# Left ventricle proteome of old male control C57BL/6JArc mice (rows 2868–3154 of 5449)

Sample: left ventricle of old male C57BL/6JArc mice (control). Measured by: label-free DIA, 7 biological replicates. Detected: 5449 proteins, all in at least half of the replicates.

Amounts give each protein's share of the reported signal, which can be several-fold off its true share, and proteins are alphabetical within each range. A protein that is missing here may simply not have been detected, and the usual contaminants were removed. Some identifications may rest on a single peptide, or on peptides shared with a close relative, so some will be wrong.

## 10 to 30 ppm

| symbol | accession | description |
| --- | --- | --- |
| Aarsd1 | Q3THG9 | Alanyl-tRNA editing protein Aarsd1 |
| Abcf2 | Q99LE6 | ATP-binding cassette sub-family F member 2 |
| Abcf3 | Q8K268 | ATP-binding cassette sub-family F member 3 |
| Abhd12 | Q99LR1 | Lysophosphatidylserine lipase ABHD12 |
| Adam10 | O35598 | Disintegrin and metalloproteinase domain-containing protein 10 |
| Adcy6 | Q01341 | Adenylate cyclase type 6 |
| Adgre5 | Q9Z0M6 | Adhesion G protein-coupled receptor E5 |
| Agfg1 | Q8K2K6 | Arf-GAP domain and FG repeat-containing protein 1 |
| Agpat1 | O35083 | 1-acyl-sn-glycerol-3-phosphate acyltransferase alpha |
| Ahctf1 | Q8CJF7 | Protein ELYS |
| Ak5 | Q920P5 | Adenylate kinase isoenzyme 5 |
| Akt1 | P31750 | RAC-alpha serine/threonine-protein kinase |
| Akt1s1 | Q9D1F4 | Proline-rich AKT1 substrate 1 |
| Aldh16a1 | Q571I9 | Aldehyde dehydrogenase family 16 member A1 |
| Ap3d1 | O54774 | AP-3 complex subunit delta-1 |
| Apbb1 | Q9QXJ1 | Amyloid beta precursor protein binding family B member 1 |
| Aplp2 | Q06335 | Amyloid beta precursor like protein 2 |
| Apoc3 | P33622 | Apolipoprotein C-III |
| Arf6 | P62331 | ADP-ribosylation factor 6 |
| Arfgap2 | Q99K28 | ADP-ribosylation factor GTPase-activating protein 2 |
| Arhgdib | Q61599 | Rho GDP-dissociation inhibitor 2 |
| Art1 | Q60935 | GPI-linked NAD(P)(+)--arginine ADP-ribosyltransferase 1 |
| Atg10 | Q8R1P4 | Ubiquitin-like-conjugating enzyme ATG10 |
| Atp2a3 | Q64518 | Sarcoplasmic/endoplasmic reticulum calcium ATPase 3 |
| Atp2b4 | Q6Q477 | Plasma membrane calcium-transporting ATPase 4 |
| Atp6ap1 | Q9R1Q9 | V-type proton ATPase subunit S1 |
| Atxn2l | Q7TQH0 | Ataxin-2-like protein |
| Bcap29 | Q61334 | B-cell receptor-associated protein 29 |
| Bpifa3 | Q9D9J8 | BPI fold-containing family A member 3 |
| Brcc3dc | Q7M757 | Lys-63-specific deubiquitinase BRCC36-like |
| C4bpa | P08607 | C4b-binding protein |
| Cad | B2RQC6 | Multifunctional protein CAD |
| Ccdc25 | Q78PG9 | Coiled-coil domain-containing protein 25 |
| Ccdc47 | Q9D024 | PAT complex subunit CCDC47 |
| Ccser2 | Q3UHI0 | Serine-rich coiled-coil domain-containing protein 2 |
| Cd34 | Q64314 | Hematopoietic progenitor cell antigen CD34 |
| Cd63 | P41731 | CD63 antigen |
| Cd9 | P40240 | CD9 antigen |
| Cdc34 | Q8CFI2 | Ubiquitin-conjugating enzyme E2 R1 |
| Cdc42ep1 | Q91W92 | Cdc42 effector protein 1 |
| Cdc42ep4 | Q9JM96 | Cdc42 effector protein 4 |
| Cfp | P11680 | Properdin |
| Chchd1 | Q9CQA6 | Small ribosomal subunit protein mS37 |
| Chil3 | O35744 | Chitinase-like protein 3 |
| Chmp2b | Q8BJF9 | Charged multivesicular body protein 2b |
| Chmp3 | Q9CQ10 | Charged multivesicular body protein 3 |
| Ciao1 | Q99KN2 | Probable cytosolic iron-sulfur protein assembly protein CIAO1 |
| Ckap5 | A2AGT5 | Cytoskeleton-associated protein 5 |
| Clns1a | Q61189 | Methylosome subunit pICln |
| Commd3 | Q63829 | COMM domain-containing protein 3 |
| Cox14 | Q8BH51 | Cytochrome c oxidase assembly protein COX14 |
| Cpeb3 | Q7TN99 | Cytoplasmic polyadenylation element-binding protein 3 |
| Cpsf6 | Q6NVF9 | Cleavage and polyadenylation specificity factor subunit 6 |
| Cryl1 | Q99KP3 | Lambda-crystallin homolog |
| Csad | Q9DBE0 | Cysteine sulfinic acid decarboxylase |
| Ctsc | P97821 | Dipeptidyl peptidase 1 |
| Ctss | O70370 | Cathepsin S |
| Cxadr | P97792 | Coxsackievirus and adenovirus receptor homolog |
| Cyfip1 | Q7TMB8 | Cytoplasmic FMR1-interacting protein 1 |
| Cyp2b10 | P12791 | Cytochrome P450 2B10 |
| Cyp2d11 | P24457 | Cytochrome P450 2D11 |
| Cystm1 | Q8K353 | Cysteine-rich and transmembrane domain-containing protein 1 |
| Cyth1 | Q9QX11 | Cytohesin-1 |
| Dcaf11 | Q91VU6 | DDB1- and CUL4-associated factor 11 |
| Dcps | Q9DAR7 | m7GpppX diphosphatase |
| Dcun1d1 | Q9QZ73 | DCN1-like protein 1 |
| Ddi2 | A2ADY9 | Protein DDI1 homolog 2 |
| Ddx17 | Q501J6 | Probable ATP-dependent RNA helicase DDX17 |
| Ddx21 | Q9JIK5 | Nucleolar RNA helicase 2 |
| Ddx50 | Q99MJ9 | ATP-dependent RNA helicase DDX50 |
| Dnajb11 | Q99KV1 | DnaJ homolog subfamily B member 11 |
| Drap1 | Q9D6N5 | Dr1-associated corepressor |
| Drg1 | P32233 | Developmentally-regulated GTP-binding protein 1 |
| Dusp28 | Q8BTR5 | Dual specificity phosphatase 28 |
| Dynll1 | P63168 | Dynein light chain 1, cytoplasmic |
| Eef1akmt1 | Q9CY45 | EEF1A lysine methyltransferase 1 |
| Efnb1 | P52795 | Ephrin-B1 |
| Efnb3 | O35393 | Ephrin-B3 |
| Elac2 | Q80Y81 | Zinc phosphodiesterase ELAC protein 2 |
| Emc10 | Q3TAS6 | ER membrane protein complex subunit 10 |
| Emc8 | O70378 | ER membrane protein complex subunit 8 |
| Endod1 | Q8C522 | Endonuclease domain-containing 1 protein |
| Enpep | P16406 | Glutamyl aminopeptidase |
| Epm2aip1 | Q8VEH5 | EPM2A-interacting protein 1 |
| Erc1 | Q99MI1 | ELKS/Rab6-interacting/CAST family member 1 |
| Exoc4 | O35382 | Exocyst complex component 4 |
| Exoc8 | Q6PGF7 | Exocyst complex component 8 |
| F12 | Q80YC5 | Coagulation factor XII |
| FAM120A | Q6A0A9 | Constitutive coactivator of PPAR-gamma-like protein 1 |
| Fam120c | Q8C3F2 | Constitutive coactivator of PPAR-gamma-like protein 2 |
| Filip1 | Q9CS72 | Filamin-A-interacting protein 1 |
| Fkbp5 | Q64378 | Peptidyl-prolyl cis-trans isomerase FKBP5 |
| Frmd5 | Q6P5H6 | FERM domain-containing protein 5 |
| G6pdx | Q00612 | Glucose-6-phosphate 1-dehydrogenase X |
| Gbp2 | Q9Z0E6 | Guanylate-binding protein 2 |
| Gbp6 | A0A0G2JDV3 | Guanylate-binding protein 6 |
| Gcn1 | E9PVA8 | Stalled ribosome sensor GCN1 |
| Get4 | Q9D1H7 | Golgi to ER traffic protein 4 homolog |
| Gfus | P23591 | GDP-L-fucose synthase |
| Git1 | Q68FF6 | ARF GTPase-activating protein GIT1 |
| Gna13 | P27601 | Guanine nucleotide-binding protein subunit alpha-13 |
| Gnl1 | P36916 | Guanine nucleotide-binding protein-like 1 |
| Gpld1 | O70362 | Phosphatidylinositol-glycan-specific phospholipase D |
| Gpr180 | Q8BPS4 | Integral membrane protein GPR180 |
| Gstt3 | Q99L20 | Glutathione S-transferase theta-3 |
| Gtf2i | Q9ESZ8 | General transcription factor II-I |
| H2-Q10 | P01898 | H-2 class I histocompatibility antigen, Q10 alpha chain |
| H2bc21 | Q64524 | Histone H2B type 2-E |
| Hdhd3 | Q9CYW4 | Haloacid dehalogenase-like hydrolase domain-containing protein 3 |
| Hebp1 | Q9R257 | Heme-binding protein 1 |
| Hexb | P20060 | Beta-hexosaminidase subunit beta |
| Homer1 | Q9Z2Y3 | Homer protein homolog 1 |
| Hook3 | Q8BUK6 | Protein Hook homolog 3 |
| Hpcal1 | P62748 | Hippocalcin-like protein 1 |
| Hs1bp3 | Q3TC93 | HCLS1-binding protein 3 |
| Hycc1 | Q6P9N1 | Hyccin |
| Iffo1 | Q8BXL9 | Non-homologous end joining factor IFFO1 |
| Igfbp7 | Q61581 | Insulin-like growth factor-binding protein 7 |
| Il1rap | Q61730 | Interleukin-1 receptor accessory protein |
| Ilf2 | Q9CXY6 | Interleukin enhancer-binding factor 2 |
| Ist1 | Q9CX00 | IST1 homolog |
| Itsn1 | Q9Z0R4 | Intersectin-1 |
| Jph1 | Q9ET80 | Junctophilin-1 |
| Kdm6a | O70546 | Lysine-specific demethylase 6A |
| Khdrbs3 | Q9R226 | KH domain-containing, RNA-binding, signal transduction-associated protein 3 |
| Klc1 | O88447 | Kinesin light chain 1 |
| Klkb1 | P26262 | Plasma kallikrein |
| Lemd2 | Q6DVA0 | LEM domain-containing protein 2 |
| Lgals9 | O08573 | Galectin-9 |
| Lgmn | O89017 | Legumain |
| Lhpp | Q9D7I5 | Phospholysine phosphohistidine inorganic pyrophosphate phosphatase |
| Lpcat3 | Q91V01 | Lysophospholipid acyltransferase 5 |
| Lrp1 | Q91ZX7 | Prolow-density lipoprotein receptor-related protein 1 |
| Lsm6 | P62313 | U6 snRNA-associated Sm-like protein LSm6 |
| Lztfl1 | Q9JHQ5 | Leucine zipper transcription factor-like protein 1 |
| M6pr | P24668 | Cation-dependent mannose-6-phosphate receptor |
| Man2c1 | Q91W89 | Alpha-mannosidase 2C1 |
| Map4k4 | P97820 | Mitogen-activated protein kinase kinase kinase kinase 4 |
| Mcrip2 | Q9CQB2 | MAPK regulated corepressor interacting protein 2 |
| Metap1 | Q8BP48 | Methionine aminopeptidase 1 |
| Mfap4 | Q9D1H9 | Microfibril-associated glycoprotein 4 |
| Mief1 | Q8BGV8 | Mitochondrial dynamics protein MID51 |
| Mrpl20 | Q9CQL4 | Large ribosomal subunit protein bL20m |
| Mrpl35 | Q9CQL6 | Large ribosomal subunit protein bL35m |
| Mrpl57 | Q9CQF8 | Large ribosomal subunit protein mL63 |
| Mta2 | Q9R190 | Metastasis-associated protein MTA2 |
| Mtr | A6H5Y3 | Methionine synthase |
| Mtus1 | Q5HZI1 | Microtubule-associated tumor suppressor 1 homolog |
| Myh10 | Q61879 | Myosin-10 |
| Myo1b | P46735 | Unconventional myosin-Ib |
| Naa10 | Q9QY36 | N-alpha-acetyltransferase 10 |
| Naa25 | Q8BWZ3 | N-alpha-acetyltransferase 25, NatB auxiliary subunit |
| Naa50 | Q6PGB6 | N-alpha-acetyltransferase 50 |
| Necap1 | Q9CR95 | Adaptin ear-binding coat-associated protein 1 |
| Nek9 | Q8K1R7 | Serine/threonine-protein kinase Nek9 |
| Nfib | P97863 | Nuclear factor 1 B-type |
| Nop58 | Q6DFW4 | Nucleolar protein 58 |
| Nptn | P97300 | Neuroplastin |
| Nrdc | Q8BHG1 | Nardilysin |
| Nrm | Q8VC65 | Nurim |
| Nsun4 | Q9CZ57 | 5-cytosine rRNA methyltransferase NSUN4 |
| Nudcd3 | Q8R1N4 | NudC domain-containing protein 3 |
| Nudt4 | Q8R2U6 | Diphosphoinositol polyphosphate phosphohydrolase 2 |
| Nudt9 | Q8BVU5 | ADP-ribose pyrophosphatase, mitochondrial |
| Nup98 | Q6PFD9 | Nuclear pore complex protein Nup98-Nup96 |
| Obsl1 | D3YYU8 | Obscurin-like protein 1 |
| P01631 | P01631 | Ig kappa chain V-II region 26-10 |
| P01654 | P01654 | Ig kappa chain V-III region PC 2880/PC 1229 |
| P01680 | P01680 | Ig kappa chain V-IV region S107B |
| P01801 | P01801 | Ig heavy chain V-III region J606 |
| Pabpn1 | Q8CCS6 | Polyadenylate-binding protein 2 |
| Pam | P97467 | Peptidyl-glycine alpha-amidating monooxygenase |
| Pars2 | Q8CFI5 | Probable proline--tRNA ligase, mitochondrial |
| Pck2 | Q8BH04 | Phosphoenolpyruvate carboxykinase [GTP], mitochondrial |
| Pcnp | Q6P8I4 | PEST proteolytic signal-containing nuclear protein |
| Pde12 | Q3TIU4 | 2',5'-phosphodiesterase 12 |
| Pde6d | O55057 | Retinal rod rhodopsin-sensitive cGMP 3',5'-cyclic phosphodiesterase subunit delta |
| Pdgfrb | P05622 | Platelet-derived growth factor receptor beta |
| Pds5a | Q6A026 | Sister chromatid cohesion protein PDS5 homolog A |
| Pex16 | Q91XC9 | Peroxisomal membrane protein PEX16 |
| Pgm3 | Q9CYR6 | Phosphoacetylglucosamine mutase |
| Pgs1 | Q8BHF7 | CDP-diacylglycerol--glycerol-3-phosphate 3-phosphatidyltransferase, mitochondrial |
| Phykpl | Q8R1K4 | 5-phosphohydroxy-L-lysine phospho-lyase |
| Pigs | Q6PD26 | GPI-anchor transamidase component PIGS |
| Pip4k2c | Q91XU3 | Phosphatidylinositol 5-phosphate 4-kinase type-2 gamma |
| Pisd | Q8BSF4 | Phosphatidylserine decarboxylase proenzyme, mitochondrial |
| Pklr | P53657 | Pyruvate kinase PKLR |
| Plaat3 | Q8R3U1 | Phospholipase A and acyltransferase 3 |
| Pm20d1 | Q8C165 | N-fatty-acyl-amino acid synthase/hydrolase PM20D1 |
| Ppcdc | Q8BZB2 | Phosphopantothenoylcysteine decarboxylase |
| Prkra | Q9WTX2 | Interferon-inducible double-stranded RNA-dependent protein kinase activator A |
| Prnp | P04925 | Major prion protein |
| Prps2 | Q9CS42 | Ribose-phosphate pyrophosphokinase 2 |
| Psmf1 | Q8BHL8 | Proteasome inhibitor PI31 subunit |
| Psmg1 | Q9JK23 | Proteasome assembly chaperone 1 |
| Ptbp3 | Q8BHD7 | Polypyrimidine tract-binding protein 3 |
| Ptdss2 | Q9Z1X2 | Phosphatidylserine synthase 2 |
| Ptk2 | P34152 | Focal adhesion kinase 1 |
| Ptrhd1 | D3Z4S3 | Putative peptidyl-tRNA hydrolase PTRHD1 |
| Pxdn | Q3UQ28 | Peroxidasin homolog |
| Pxn | Q8VI36 | Paxillin |
| Q8C3W1 | Q8C3W1 | Uncharacterized protein C1orf198 homolog |
| Rab22a | P35285 | Ras-related protein Rab-22A |
| Rab3c | P62823 | Ras-related protein Rab-3C |
| Rab3ip | Q68EF0 | Rab-3A-interacting protein |
| Rab4b | Q91ZR1 | Ras-related protein Rab-4B |
| Ranbp2 | Q9ERU9 | E3 SUMO-protein ligase RanBP2 |
| Rap1gds1 | E9Q912 | Rap1 GTPase-GDP dissociation stimulator 1 |
| Rbm20 | Q3UQS8 | RNA-binding protein 20 |
| Rela | Q04207 | Transcription factor p65 |
| Rftn1 | Q6A0D4 | Raftlin |
| Rin3 | P59729 | Ras and Rab interactor 3 |
| Rpa2 | Q62193 | Replication protein A 32 kDa subunit |
| Rpl39 | P62892 | Large ribosomal subunit protein eL39 |
| Rps6kb2 | Q9Z1M4 | Ribosomal protein S6 kinase beta-2 |
| Rragc | Q99K70 | Ras-related GTP-binding protein C |
| S100a4 | P07091 | Protein S100-A4 |
| Saraf | Q8R3Q0 | Store-operated calcium entry-associated regulatory factor |
| Scfd1 | Q8BRF7 | Sec1 family domain-containing protein 1 |
| Sephs1 | Q8BH69 | Selenide, water dikinase 1 |
| Serpinb1a | Q9D154 | Leukocyte elastase inhibitor A |
| Serping1 | P97290 | Plasma protease C1 inhibitor |
| Setd3 | Q91WC0 | Actin-histidine N-methyltransferase |
| Sf1 | Q64213 | Splicing factor 1 |
| Sfxn1 | Q99JR1 | Sideroflexin-1 |
| Sh3bp5 | Q9Z131 | SH3 domain-binding protein 5 |
| Sh3kbp1 | Q8R550 | SH3 domain-containing kinase-binding protein 1 |
| Sirpa | P97797 | Tyrosine-protein phosphatase non-receptor type substrate 1 |
| Sirt4 | Q8R216 | NAD-dependent protein lipoamidase sirtuin-4, mitochondrial |
| Slc12a2 | P55012 | Solute carrier family 12 member 2 |
| Slc12a4 | Q9JIS8 | Solute carrier family 12 member 4 |
| Slc25a24 | Q8BMD8 | Mitochondrial adenyl nucleotide antiporter SLC25A24 |
| Slc38a3 | Q9DCP2 | Sodium-coupled neutral amino acid transporter 3 |
| Smdt1 | Q9DB10 | Essential MCU regulator, mitochondrial |
| Snap47 | Q8R570 | Synaptosomal-associated protein 47 |
| Snrpd1 | P62315 | Small nuclear ribonucleoprotein Sm D1 |
| Snrpf | P62307 | Small nuclear ribonucleoprotein F |
| Snx6 | Q6P8X1 | Sorting nexin-6 |
| Spag7 | Q7TNE3 | Sperm-associated antigen 7 |
| Srpk2 | O54781 | SRSF protein kinase 2 |
| Srsf10 | Q9R0U0 | Serine/arginine-rich splicing factor 10 |
| Ssrp1 | Q08943 | FACT complex subunit SSRP1 |
| Stard7 | Q8R1R3 | StAR-related lipid transfer protein 7, mitochondrial |
| Sumo1 | P63166 | Small ubiquitin-related modifier 1 |
| Sun1 | Q9D666 | SUN domain-containing protein 1 |
| Tamm41 | Q3TUH1 | Phosphatidate cytidylyltransferase, mitochondrial |
| Tatdn3 | Q3U1C6 | Putative deoxyribonuclease TATDN3 |
| Tecpr1 | Q80VP0 | Tectonin beta-propeller repeat-containing protein 1 |
| Tesc | Q9JKL5 | Calcineurin B homologous protein 3 |
| Thnsl2 | Q80W22 | Threonine synthase-like 2 |
| Thumpd1 | Q99J36 | THUMP domain-containing protein 1 |
| Tial1 | P70318 | Nucleolysin TIAR |
| Tma7 | Q8K003 | Translation machinery-associated protein 7 |
| Tmem168 | Q91VX9 | Transmembrane protein 168 |
| Tmem38b | Q9DAV9 | Trimeric intracellular cation channel type B |
| Tmem69 | Q3KQJ0 | Transmembrane protein 69 |
| Tmem88 | Q9D0N8 | Transmembrane protein 88 |
| Tnpo2 | Q99LG2 | Transportin-2 |
| Tnpo3 | Q6P2B1 | Transportin-3 |
| Trappc1 | Q5NCF2 | Trafficking protein particle complex subunit 1 |
| Trappc2l | Q9JME7 | Trafficking protein particle complex subunit 2-like protein |
| Trappc4 | Q9ES56 | Trafficking protein particle complex subunit 4 |
| Trappc5 | Q9CQA1 | Trafficking protein particle complex subunit 5 |
| Trappc9 | Q3U0M1 | Trafficking protein particle complex subunit 9 |
| Trmt112 | Q9DCG9 | Multifunctional methyltransferase subunit TRM112-like protein |
| Tsc22d4 | Q9EQN3 | TSC22 domain family protein 4 |
| Tspan31 | Q9CQ88 | Tetraspanin-31 |
| Ttc1 | Q91Z38 | Tetratricopeptide repeat protein 1 |
| Ttc39b | Q8BYY4 | Tetratricopeptide repeat protein 39B |
| Tubb1 | A2AQ07 | Tubulin beta-1 chain |
| Txnip | Q8BG60 | Thioredoxin-interacting protein |
| Ube2f | Q9CY34 | NEDD8-conjugating enzyme UBE2F |
| Ube2g1 | P62254 | Ubiquitin-conjugating enzyme E2 G1 |
| Ubr3 | Q5U430 | E3 ubiquitin-protein ligase UBR3 |
| Ufl1 | Q8CCJ3 | E3 UFM1-protein ligase 1 |
| Ufsp2 | Q99K23 | Ufm1-specific protease 2 |
| Uqcc6 | Q8BTC1 | Ubiquinol-cytochrome c reductase complex assembly factor 6 |
| Vamp8 | O70404 | Vesicle-associated membrane protein 8 |
| Vbp1 | P61759 | Prefoldin subunit 3 |
| Vps13a | Q5H8C4 | Intermembrane lipid transfer protein VPS13A |
| Vps39 | Q8R5L3 | Vam6/Vps39-like protein |
| Washc2 | Q6PGL7 | WASH complex subunit 2 |
| Wdpcp | Q8C456 | WD repeat-containing and planar cell polarity effector protein fritz homolog |
| Xpo7 | Q9EPK7 | Exportin-7 |
| Yes1 | Q04736 | Tyrosine-protein kinase Yes |
| Zfand1 | Q8BFR6 | AN1-type zinc finger protein 1 |

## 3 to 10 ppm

| symbol | protein id | name |
| --- | --- | --- |
| Nup214 | Q80U93 | Nuclear pore complex protein Nup214 |